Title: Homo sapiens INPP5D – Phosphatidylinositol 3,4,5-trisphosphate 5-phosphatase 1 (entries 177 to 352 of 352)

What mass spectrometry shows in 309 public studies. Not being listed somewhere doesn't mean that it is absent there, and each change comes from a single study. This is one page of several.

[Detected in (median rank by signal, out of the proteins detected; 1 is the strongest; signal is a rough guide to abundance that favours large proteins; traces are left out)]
• lung microvascular endothelial cells | #3000 of 4600 (1 study)
• dermal lymphatic endothelial cells | #3000 of 4600 (1 study)
• carotid atherosclerotic plaque | #3000 of 4400 (1 study)
• cultured cancer cells | #4100 of 8300 (1 study)
• renal proximal tubular epithelial cells (Homo sapiens with BK polyomavirus) | #3900 of 7500 (1 study)
• brain microvascular endothelial cells | #3800 of 6500 (2 studies, 2400 to 5100)
• hepatic stellate cells | #3700 of 6400 (1 study)
• liver | #3500 of 5600 (5 studies, 2900 to 4500)
• head and neck squamous cell carcinoma tumor | #4600 of 9200 (1 study)
• HepG2 cells | #4300 of 8000 (10 studies, middle half 3500 to 5100)
• white matter | #4100 of 6900 (1 study)
• tumor | #3900 of 6200 (1 study)
• Mast97 cells | #4600 of 8700 (1 study)
• exocrine pancreas parenchyma | #3900 of 5900 (1 study)
• transplanted colon organoids | #4200 of 6700 (1 study)
• SW480 cells | #4700 of 8200 (4 studies, 2000 to 5100)
• cultured breast cell line | #4300 of 6900 (1 study)
• GAMG cells | #4400 of 6600 (1 study)
• placenta barrier model | #4500 of 7000 (1 study)
• breast | #4400 of 6600 (2 studies, 3800 to 5100)
• ovarian tumor | #4900 of 8100 (2 studies, 4200 to 5700)
• colon goblet cells | #4500 of 6800 (1 study)
• HEK293 cells | #5300 of 8700 (2 studies, 4000 to 6600)
• SK-N-BE(2) cells | #5100 of 7600 (1 study)
• Merkel cell carcinoma xenograft tumor (Homo sapiens with Mus musculus) | #6100 of 11000 (1 study)
• SH-SY5Y cells | #5600 of 9000 (2 studies, 5500 to 5700)
• PANC-1 cells | #5900 of 8600 (1 study)
• SK-MEL-28 cells | #6600 of 11000 (1 study)
• KCNR cells | #6000 of 8700 (1 study)
• HCT116 cells | #6800 of 11000 (1 study)
• MDA-MB-468 cells | #6800 of 11000 (1 study)

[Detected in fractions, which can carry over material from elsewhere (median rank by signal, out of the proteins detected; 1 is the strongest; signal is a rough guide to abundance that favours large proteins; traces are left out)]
• MOLM-14 cells, extracellular vesicles | #39 of 2800 (1 study)
• KOPN-8 cells, cell surface | #340 of 2100 (1 study)
• TOM-1 cells, cell surface | #360 of 2300 (1 study)
• primary NK cells, extracellular vesicles | #320 of 1700 (1 study)
• BEL-1 cells, cell surface | #380 of 2300 (1 study)
• neutrophils, cytosol | #340 of 1500 (1 study)
• ARH-77 cells, cell surface | #440 of 2500 (1 study)
• OMM2.5 cells, extracellular vesicles | #370 of 1600 (1 study)
• PLB-985 cells, extracellular vesicles (Homo sapiens with Aspergillus fumigatus) | #400 of 1500 (1 study)
• EBV B lymphoblastoid cells, cell surface | #540 of 2700 (1 study)
• AMO-1 cells, cell surface | #510 of 2400 (2 studies, 290 to 720)
• PLB-985 cells, extracellular vesicles | #410 of 1500 (1 study)
• BV-173 cells, cell surface | #540 of 2500 (1 study)
• MDS-L cells, nucleus | #570 of 2400 (1 study)
• plasma cells, cell surface | #730 of 3500 (1 study)
• SEM cells, cell surface | #610 of 2400 (1 study)
• L363 cells, cell surface | #860 of 3000 (1 study)

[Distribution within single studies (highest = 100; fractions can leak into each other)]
• haematopoietic and lymphoid cancer cell lines 100, large intestine cancer cell lines 18, upper aerodigestive tract cancer cell lines 12, biliary tract cancer cell lines 11, down to pleura cancer cell lines 6
• HCC2157 cells 100, HCC1937 cells 28, SUM185PE cells 28, MDA-MB-468 cells 27, down to BT-549 cells 23
• Kupffer cells 100, liver sinusoidal endothelial cells 8, hepatic stellate cells 7
• HT-29 cells 100, induced pluripotent stem cells 7, RKO cells 5
• KOPN-8 cells cell surface 100, TOM-1 cells cell surface 97, BEL-1 cells cell surface 80, EBV B lymphoblastoid cells cell surface 63, down to RS4;11 cells cell surface 7
• NB4 cells 100, THP-1 cells 94, OCI-AML3 cells 92, ML-2 cells 77, down to SD-1 cells 19
• TALL-104 cells 100, COG-LL-394h cells 95, NALL-1 cells 91, COG-LL-355h cells 89, down to Jurkat cells 11
• U266 cells extracellular vesicles 100, MM.1S cells extracellular vesicles 4, H929 cells extracellular vesicles 3
• AsPC-1 cells 100, PANC-1 cells 10, Panc 10.05 cells 3, HPAC cells 1
• NOMO-1 cells 100, MOLM-16 cells 58, K562 cells 3

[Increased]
• 7 days storage vs immediate processing, citrate tube — large extracellular vesicles isolated from blood plasma of healthy adults — quantified only in Citrate 7 d (n=3)
• colon tumour vs non-tumour mucosa — extracellular vesicles isolated from the interstitium of human colon tissue — 1.9× (n=10)
• colorectal cancer tumor vs adjacent normal tissue — colon tissue from colorectal cancer patients — 1.6× (n=45)
• 14 days on 3D PDMS scaffolds vs day 0 — CD34-positive hematopoietic stem cells from mobilized peripheral blood of healthy donors, expanded in vitro — 1.5× (n=4)
• live pathobiont cocktail (24 h) vs no treatment — preterm infant-derived intestinal epithelial organoid monolayers — quantified only in live pathobionts (n=3)
• Crohn's disease vs healthy control — intestinal biopsies (ileum or colon) from newly diagnosed, treatment-naive patients and healthy controls — 2.5× (n=67)
• lymphocyte-rich hepatocellular carcinoma vs adjacent normal tissue — formalin-fixed paraffin-embedded liver tissue from patients with hepatocellular carcinoma — 2.2× (n=13)
• 100 nM crenolanib vs DMSO control — human MOLM-14 acute myeloid leukemia cells — 1.4× (n=3)
• crenolanib plus HPI-1 combination vs DMSO control — human MOLM-14 acute myeloid leukemia cells — 1.4× (n=3)
• radioresistant OE33R vs parental radiosensitive OE33P — human OE33 oesophageal adenocarcinoma cells — 1.6× (n=4)
• periprosthetic joint infection vs non-infectious arthroplasty failure — sonicate fluid from arthroplasty components removed at revision surgery from people — 9.8× (n=24)
• SW620 vs SW480 cells — human SW620 colorectal adenocarcinoma cells vs human SW480 colorectal adenocarcinoma cells — 1.4× (n=3)
• TNF plus cycloheximide (4 h) vs before treatment — culture supernatant of human THP-1 cells — 2× (n=4)
• U266 EVs vs MM.1s EVs — extracellular vesicles from human U266 multiple myeloma cells vs extracellular vesicles from human MM.1s multiple myeloma cells — 20× (n=3)

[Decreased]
• EBV infection (2 days) vs uninfected — primary B cells isolated from human peripheral blood and cultured — 1.3× (n=3)
• EBV infection (4 days) vs uninfected — primary B cells isolated from human peripheral blood and cultured — 2.2× (n=3)
• EBV infection (7 days) vs uninfected — primary B cells isolated from human peripheral blood and cultured — 2.5× (n=3)
• EBV infection (14 days) vs uninfected — primary B cells isolated from human peripheral blood and cultured — 2.7× (n=3)
• EBV infection (28 days) vs uninfected — primary B cells isolated from human peripheral blood and cultured — 3× (n=3)
• ML-792 (SUMOi) vs DMSO, 24 h after induction — chromatin fraction of human BLaER1 cells — 1.8× (n=3)
• 3D culture vs 2D culture — human C3A hepatocellular carcinoma cells — 1.6× (n=3)
• M1 macrophages vs monocytes — monocyte-derived myeloid cells from healthy human blood donors vs monocytes from healthy human blood donors — 1.9× (n=3)
• M2 macrophages vs monocytes — monocyte-derived myeloid cells from healthy human blood donors vs monocytes from healthy human blood donors — 2× (n=3)
• 100 nM crenolanib vs DMSO control — extracellular vesicles secreted by human MOLM-14 acute myeloid leukemia cells — 2.6× (n=3)
• 10 nM crenolanib plus 50 nM HPI-1 vs DMSO control — extracellular vesicles secreted by human MOLM-14 acute myeloid leukemia cells — 2.3× (n=3)
• IFN-γ (48 h) vs no IFN-γ, both with PTP4A1 siRNA — human NCI-H1944 lung adenocarcinoma cells — 1.4× (n=3)
• 500 nM brequinar (7 days) vs DMSO — human PaTu-8902 pancreatic cancer cells — 1.8× (n=3)
• 5 uM brequinar (7 days) vs DMSO — human PaTu-8902 pancreatic cancer cells — 1.8× (n=3)
• chronic vs acute stimulation at day 6 — in vitro stimulated primary human T cells — 3× (n=3)
• chronic vs acute stimulation at day 8 — in vitro stimulated primary human T cells — 2.2× (n=3)
• PMA-differentiated M0 macrophages vs undifferentiated THP-1 monocytes — PMA-differentiated human THP-1 macrophages vs human THP-1 cells — 1.8× (n=3)

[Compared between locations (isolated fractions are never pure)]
• primary adipocytes vs stromal vascular fraction — Homo sapiens — 5.7× higher (n=7)
• immune-enriched vs tumor-enriched cellular neighborhood — archival FFPE triple-negative breast cancer tissue, laser-microdissected cellular neighborhoods — 7× higher (n=4)
• nucleus vs cytosol, resting cells — Homo sapiens CD4+ T cells — 4.2× lower (n=3)
• membrane/organelle fraction vs cytosol, resting cells — Homo sapiens CD4+ T cells — 3× lower (n=3)
• CD8+ T cells vs B cells — Homo sapiens — 1.7× lower (n=4)
• FOXJ1-positive vs FOXJ1-negative epithelium — laser-microdissected epithelial cells from human fallopian tube lesions and high-grade serous carcinoma — 1.5× lower (n=25)
• HT-29 cells vs iPSCs — Homo sapiens — 15× higher (n=3)
• HUVECs vs iPSCs — Homo sapiens — quantified only in HUVEC (n=3)
• RS4;11 B-ALL cells vs EBV B lymphoblastoid cells — Homo sapiens cell surface — 7.6× lower (n=3)
• small extracellular vesicles vs cell lysate — human SW620 colorectal cancer cells — quantified only in SW620 sEV (n=3)
• large extracellular vesicles vs cell lysate — human SW620 colorectal cancer cells — quantified only in SW620 lEV (n=3)
• small membrane-bound remnants vs cell lysate — human SW620 colorectal cancer cells — quantified only in SW620 sMB-R (n=3)

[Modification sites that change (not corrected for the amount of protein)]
• K141 ubiquitination (GlyGly on lysine) (Q92835): 3-IB-PP1 (5 min) vs DMSO — human TMD8 B-cell lymphoma cells expressing analog-sensitive CSK-T266G — 2.7× higher (n=3)
• K141 ubiquitination (GlyGly on lysine) (Q92835): 3-IB-PP1 (15 min) vs DMSO — human TMD8 B-cell lymphoma cells expressing analog-sensitive CSK-T266G — 2.3× higher (n=3)
• K24 ubiquitination (GlyGly on lysine) (Q92835): 3-IB-PP1 (5 min) vs DMSO — human TMD8 B-cell lymphoma cells expressing analog-sensitive CSK-T266G — 3.2× higher (n=3)
• K24 ubiquitination (GlyGly on lysine) (Q92835): 3-IB-PP1 (15 min) vs DMSO — human TMD8 B-cell lymphoma cells expressing analog-sensitive CSK-T266G — 2.3× higher (n=3)
• S1057 phosphorylation (Q92835): 30 min anti-IgM stimulation vs unstimulated, both with DMSO solvent — human BL-2 Burkitt lymphoma cells — 1.5× higher (n=2)
• S1085 phosphorylation (Q92835): 30 min anti-IgM stimulation vs unstimulated, both with DMSO solvent — human BL-2 Burkitt lymphoma cells — 3.7× higher (n=2)
• S1085 phosphorylation (Q92835): 10% serum (10 min) vs untreated — human HepG2 cells — 3.6× higher (n=4)
• S1091 phosphorylation (Q92835): 30 min anti-IgM stimulation vs unstimulated, both with DMSO solvent — human BL-2 Burkitt lymphoma cells — 1.4× higher (n=2)
• S1102 phosphorylation (Q92835): lipid-tethered Siglec-9 glycopolypeptide vs vehicle, both with LPS for 5 min — CMAS knockout THP-1 macrophages stimulated with LPS — 2.8× higher (n=3)
• S1147 phosphorylation (Q92835): 30 min anti-IgM stimulation vs unstimulated, both with DMSO solvent — human BL-2 Burkitt lymphoma cells — 2.4× lower (n=2)
• S1156 phosphorylation (Q92835): 30 min anti-IgM stimulation vs unstimulated, both with DMSO solvent — human BL-2 Burkitt lymphoma cells — 4× higher (n=2)
• S136 phosphorylation (Q92835): 30 min anti-IgM stimulation vs unstimulated, both with DMSO solvent — human BL-2 Burkitt lymphoma cells — 2.8× higher (n=2)
• S156 phosphorylation (Q92835): SCF (30 min) vs untreated — human skin-derived mast cells cultured from skin — quantified only in SCF 30 min (n=3)
• S156 phosphorylation (Q92835): SCF (30 min) vs untreated — human skin-derived mast cells cultured from foreskin tissue — quantified only in SCF 30 min (n=3)
• S243 phosphorylation (Q92835): 10% serum (10 min) vs untreated — human DLD-1 cells — 4.1× higher (n=4)
• S243 phosphorylation (Q92835): YBX1 shRNA knockdown vs non-targeting shRNA — human HEL erythroleukemia cells carrying JAK2 V617F — 3.9× lower (n=4)
• S243 phosphorylation (Q92835): SCF (30 min) vs untreated — human skin-derived mast cells cultured from skin — 1.6× higher (n=3)
• S243 phosphorylation (Q92835): SCF (30 min) vs untreated — human skin-derived mast cells cultured from foreskin tissue — 1.6× higher (n=3)
• S294 phosphorylation (Q92835): additional 10% serum (10 min) vs untreated — human SU-DHL-4 cells — 3× lower (n=4)
• S307 phosphorylation (Q92835): 30 min anti-IgM stimulation vs unstimulated, both with DMSO solvent — human BL-2 Burkitt lymphoma cells — 1.6× higher (n=2)
• S35 phosphorylation (Q92835): 30 min anti-IgM stimulation vs unstimulated, both with DMSO solvent — human BL-2 Burkitt lymphoma cells — 6× higher (n=2)
• S883 phosphorylation (Q92835): 30 min anti-IgM stimulation vs unstimulated, both with DMSO solvent — human BL-2 Burkitt lymphoma cells — 9.8× higher (n=2)
• S934 phosphorylation (Q92835): 30 min anti-IgM stimulation vs unstimulated, both with DMSO solvent — human BL-2 Burkitt lymphoma cells — 1.8× higher (n=2)
• S934 phosphorylation (Q92835): lipid-tethered Siglec-9 glycopolypeptide vs vehicle, both with LPS for 5 min — CMAS knockout THP-1 macrophages stimulated with LPS — 3× higher (n=3)
• S960 phosphorylation (Q92835): cisplatin for 24 h vs untreated, V5 control cells — human OVCAR5 ovarian cancer cells — 2.2× higher (n=4)
• S960 phosphorylation (Q92835): SCF (30 min) vs untreated — human skin-derived mast cells cultured from skin — 4.4× lower (n=3)
• S960 phosphorylation (Q92835): SCF (30 min) vs untreated — human skin-derived mast cells cultured from foreskin tissue — 4.4× lower (n=3)
• S971 phosphorylation (Q92835): cisplatin for 24 h vs untreated, V5 control cells — human OVCAR5 ovarian cancer cells — 1.7× higher (n=4)
• S971 phosphorylation (Q92835): cisplatin for 24 h vs untreated, V5-CT45 cells — human OVCAR5 ovarian cancer cells — 1.7× higher (n=4)
• S971 phosphorylation (Q92835): SCF (8 min) vs untreated — human skin-derived mast cells cultured from skin — 6.2× higher (n=3)
• S971 phosphorylation (Q92835): LB-100 (4 µM, 12 h) vs untreated — human SW-480 colorectal adenocarcinoma cells — 2.2× lower (n=4)
• S991 phosphorylation (Q92835): 30 min anti-IgM stimulation vs unstimulated, both with DMSO solvent — human BL-2 Burkitt lymphoma cells — 8.7× higher (n=2)
• S994 phosphorylation (Q92835): 30 min anti-IgM stimulation vs unstimulated, both with DMSO solvent — human BL-2 Burkitt lymphoma cells — 4.6× higher (n=2)
• T1108 phosphorylation (Q92835): 30 min anti-IgM stimulation vs unstimulated, both with DMSO solvent — human BL-2 Burkitt lymphoma cells — 1.9× higher (n=2)
• T1133 and/or T1136 phosphorylation (Q92835): orthochromatic stage vs polychromatophilic stage — FACS-sorted erythroid cells from in vitro differentiation of human CD34+ hematopoietic stem and progenitor cells — 3.1× lower (n=4)
• T173 phosphorylation (Q92835): 30 min anti-IgM stimulation vs unstimulated, both with DMSO solvent — human BL-2 Burkitt lymphoma cells — 1.7× higher (n=2)
• T724 phosphorylation (Q92835): 30 min anti-IgM stimulation vs unstimulated, both with DMSO solvent — human BL-2 Burkitt lymphoma cells — 2.1× higher (n=2)
• T885 phosphorylation (Q92835): 30 min anti-IgM stimulation vs unstimulated, both with DMSO solvent — human BL-2 Burkitt lymphoma cells — 1.8× higher (n=2)
• T963 phosphorylation (Q92835): 30 min anti-IgM stimulation vs unstimulated, both with DMSO solvent — human BL-2 Burkitt lymphoma cells — 1.4× higher (n=2)
• T963 phosphorylation (Q92835): cisplatin for 24 h vs untreated, V5 control cells — human OVCAR5 ovarian cancer cells — 2.4× higher (n=4)
• T963 phosphorylation (Q92835): cisplatin for 24 h vs untreated, V5-CT45 cells — human OVCAR5 ovarian cancer cells — 2.3× higher (n=4)
• T963 phosphorylation (Q92835): SCF (30 min) vs untreated — human skin-derived mast cells cultured from skin — 1.6× higher (n=3)
• T963 phosphorylation (Q92835): SCF (30 min) vs untreated — human skin-derived mast cells cultured from foreskin tissue — 1.6× higher (n=3)
• T963 phosphorylation (Q92835): lipid-tethered Siglec-9 glycopolypeptide vs vehicle, both with LPS for 5 min — CMAS knockout THP-1 macrophages stimulated with LPS — 1.3× higher (n=3)
• T979 phosphorylation (Q92835): 30 min anti-IgM stimulation vs unstimulated, both with DMSO solvent — human BL-2 Burkitt lymphoma cells — 3.8× higher (n=2)
• Y1022 phosphorylation (Q92835): 30 min anti-IgM stimulation vs unstimulated, both with DMSO solvent — human BL-2 Burkitt lymphoma cells — 1.3× lower (n=2)
• Y1022 phosphotyrosine (Q92835): CRP-XL (10 µg/ml, 5 min) vs resting — washed blood platelets from healthy adult volunteers — 1.7× higher (n=5)
• Y1022 tyrosine phosphorylation (Q92835): CSK inhibitor (120 min) vs DMSO — human DOHH2 B-cell lymphoma cells — 4.2× lower (n=3)
• Y1022 tyrosine phosphorylation (Q92835): CSK inhibitor (120 min) vs DMSO — human HBL1 B-cell lymphoma cells — 3.3× lower (n=3)
• Y1022 phosphorylation (Q92835): SCF (8 min) vs untreated — human skin-derived mast cells cultured from skin — quantified only in SCF 8 min (n=3)
• Y1022 tyrosine phosphorylation (Q92835): 3-IB-PP1 (15 min) vs DMSO — human TMD8 B-cell lymphoma cells expressing analog-sensitive CSK-T266G — 1.6× higher (n=2)
• Y1022 tyrosine phosphorylation (Q92835): 3-IB-PP1 (120 min) vs DMSO — human TMD8 B-cell lymphoma cells expressing analog-sensitive CSK-T266G — 1.6× higher (n=2)
• Y1161 phosphorylation (Q92835): 30 min anti-IgM stimulation vs unstimulated, both with DMSO solvent — human BL-2 Burkitt lymphoma cells — 4.1× higher (n=2)
• Y221 tyrosine phosphorylation (Q92835): CSK inhibitor (120 min) vs DMSO — human DOHH2 B-cell lymphoma cells — 3.5× higher (n=3)
• Y373 tyrosine phosphorylation (Q92835): CSK inhibitor (120 min) vs DMSO — human HBL1 B-cell lymphoma cells — 2.3× higher (n=3)
• Y796 tyrosine phosphorylation (Q92835): 3-IB-PP1 (120 min) vs DMSO — human TMD8 B-cell lymphoma cells expressing analog-sensitive CSK-T266G — 4.2× higher (n=2)
• Y865 tyrosine phosphorylation (Q92835): CSK inhibitor (15 min) vs DMSO — human DOHH2 B-cell lymphoma cells — 1.5× higher (n=3)
• Y865 tyrosine phosphorylation (Q92835): CSK inhibitor (120 min) vs DMSO — human DOHH2 B-cell lymphoma cells — 1.6× lower (n=3)
• Y865 phosphotyrosine (pY-IP enriched phosphorylation) (Q92835): 10000 nM midostaurin vs vehicle — human MV4-11 leukemia cells — 3.5× lower (n=2)
• Y865 phosphorylation (Q92835): regorafenib, selumetinib, vemurafenib and GDC-0994 combination vs vehicle — human SW620 colorectal carcinoma cells — 1.5× lower (n=2)
• Y865 phosphotyrosine (Q92835): BTK L528W vs wild-type BTK, both DMSO-treated — human TMD8 lymphoma cells expressing BTK — 6.7× higher (n=2)
• Y865 phosphotyrosine (Q92835): pirtobrutinib vs DMSO in wild-type BTK cells — human TMD8 lymphoma cells expressing BTK — 2.7× higher (n=2)
• Y865 phosphotyrosine (Q92835): pirtobrutinib vs DMSO in BTK L528W cells — human TMD8 lymphoma cells expressing BTK — 2× higher (n=3)
• Y865 tyrosine phosphorylation (Q92835): CSK inhibitor (120 min) vs DMSO — human TMD8 B-cell lymphoma cells — 1.6× lower (n=3)
• Y915 tyrosine phosphorylation (Q92835): CSK inhibitor (15 min) vs DMSO — human DOHH2 B-cell lymphoma cells — 6.8× higher (n=3)
• Y915 tyrosine phosphorylation (Q92835): CSK inhibitor (120 min) vs DMSO — human DOHH2 B-cell lymphoma cells — 3.3× higher (n=3)
• Y915 tyrosine phosphorylation (Q92835): CSK inhibitor (15 min) vs DMSO — human HBL1 B-cell lymphoma cells — 1.8× higher (n=3)
• Y915 tyrosine phosphorylation (Q92835): CSK inhibitor (120 min) vs DMSO — human HBL1 B-cell lymphoma cells — 1.7× higher (n=3)
• Y915 phosphorylation (Q92835): SCF (8 min) vs untreated — human skin-derived mast cells cultured from skin — quantified only in SCF 8 min (n=3)
• Y915 phosphorylation (Q92835): SCF (8 min) vs untreated — human skin-derived mast cells cultured from foreskin tissue — quantified only in SCF 8 min (n=3)
• Y915 tyrosine phosphorylation (Q92835): 3-IB-PP1 (15 min) vs DMSO — human TMD8 B-cell lymphoma cells expressing analog-sensitive CSK-T266G — 2.7× higher (n=2)
• Y915 tyrosine phosphorylation (Q92835): 3-IB-PP1 (120 min) vs DMSO — human TMD8 B-cell lymphoma cells expressing analog-sensitive CSK-T266G — 3× higher (n=2)
• Y915 tyrosine phosphorylation (Q92835): CSK inhibitor (15 min) vs DMSO — human TMD8 B-cell lymphoma cells — 2× higher (n=3)
• Y944 phosphorylation (Q92835): 30 min anti-IgM stimulation vs unstimulated, both with DMSO solvent — human BL-2 Burkitt lymphoma cells — 1.5× higher (n=2)
• Y944 tyrosine phosphorylation (Q92835): CSK inhibitor (120 min) vs DMSO — human HBL1 B-cell lymphoma cells — 1.9× lower (n=3)